Title: N6-Carboxyethyllysine

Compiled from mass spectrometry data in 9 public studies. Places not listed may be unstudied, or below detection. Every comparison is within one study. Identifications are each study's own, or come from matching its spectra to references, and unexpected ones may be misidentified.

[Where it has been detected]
feces (Homo sapiens); 2 studies
cecal contents (Mus musculus); 2 studies
liver (Homo sapiens); 1 study
cecal contents (Mus musculus with Clostridioides difficile); 1 study
lung (Mus musculus); 1 study
blood plasma (Mus musculus); 1 study
cecum (Mus musculus with Escherichia coli); 1 study
cecum (Mus musculus); 1 study
colon mucosa (Mus musculus); 1 study
feces (microbial community with Homo sapiens); 1 study